## Escherichia coli corC (Magnesium and cobalt efflux protein CorC)

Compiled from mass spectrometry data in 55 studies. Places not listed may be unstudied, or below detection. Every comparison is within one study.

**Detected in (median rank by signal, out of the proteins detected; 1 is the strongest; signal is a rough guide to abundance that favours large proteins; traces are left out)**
  cultured cells (Escherichia coli with Escherichia virus T7): rank 620 of 2700 (1 study)
  cultured cells: rank 780 of 1800 (47 studies, middle half 650 to 960)
  cultured cells (Escherichia coli with Escherichia phage hildybeyeler): rank 890 of 2400 (1 study)
  biofilm: rank 900 of 2100 (2 studies, 790 to 1000)
  cultured cells (Escherichia coli with Piromyces finnis): rank 860 of 1600 (1 study)
  cultured cells (Escherichia coli with Eggerthella lenta): rank 820 of 1300 (1 study)

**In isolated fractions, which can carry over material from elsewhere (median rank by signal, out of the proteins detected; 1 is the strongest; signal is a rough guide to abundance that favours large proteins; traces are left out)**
  cultured cells, soluble fraction: rank 400 of 2100 (1 study)
  cultured cells, soluble high molecular weight fraction: rank 400 of 1800 (1 study)
  culture medium (Escherichia phage lambda with Escherichia coli): rank 410 of 1500 (1 study)

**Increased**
  Escherichia coli MG1655 cells grown in LB | dnaKJ deletion vs wild type | 1.9x (n=2)
  Escherichia coli MG1655 cells grown in LB | dnaKJ and lon deletion vs wild type | 2.4x (n=2)
  Escherichia coli BW25113 cultures carrying the pMW118 vector | ssrA deletion vs wild type, both with pMW118 vector | 1.5x (n=3)
  Escherichia coli K-12 cells | editing-deficient IleRS vs wild-type IleRS, both with clpB deletion and valine added | 1.6x (n=4)
  Escherichia coli K-12 cells growing in LB | 90 min outgrowth vs stationary phase (0 min) | 1.8x (n=2)
  Escherichia coli K-12 DH5α cells grown in M9LB medium | early stationary phase vs exponential phase | 1.3x (n=3)

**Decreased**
  Escherichia coli BW25113 total proteome | combined ettA, uup, yheS and ybiT deletion vs wild type | 2x (n=2)
  Escherichia coli K-12 DH5α cells grown in M9LB medium | exponential phase vs lag phase | 1.4x (n=3)
  Escherichia coli K-12 MG1655 cultures | 5x rnpA49 amplification vs rnpA49 parent, both at 30 C | 1.5x (n=2)
  Escherichia coli K-12 MG1655 cultures | 5x rnpA49 amplification vs rnpA49 parent, both at 40 C | 1.3x (n=2)
  engineered formatotrophic Escherichia coli K4 strains carrying the mevalonate pathway plasmid | K4M* strain vs K4e parental strain, during mevalonate production | 1.8x (n=4)
  engineered formatotrophic Escherichia coli K4 strains carrying the mevalonate pathway plasmid | evolved K4Me1 vs K4e parental strain, during mevalonate production | 4.2x (n=4)
  engineered formatotrophic Escherichia coli K4 strains carrying the mevalonate pathway plasmid | evolved K4Me2 vs K4e parental strain, during mevalonate production | 5x (n=4)
  engineered formatotrophic Escherichia coli K4 strains | evolved K4Me1 vs K4e parental strain | 3.2x (n=3)
  engineered formatotrophic Escherichia coli K4 strains | evolved K4Me2 vs K4e parental strain | 2.3x (n=3)
  soluble fraction of E. coli delta metC cells grown in minimal medium to stationary phase | Resc4 expression vs natural metC expression | 1.7x (n=3)

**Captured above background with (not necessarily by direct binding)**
  photoaffinity probe streptavidin pull-downs from Escherichia coli K-12 lysate | phosphohistidine analog probe pull-down vs methyl control probe pull-down | 4.6x (n=3)
  soluble lysate of Escherichia coli on Ni-NTA columns | Resc4 pull-down vs column without bait | quantified only in Resc4 bait (n=2)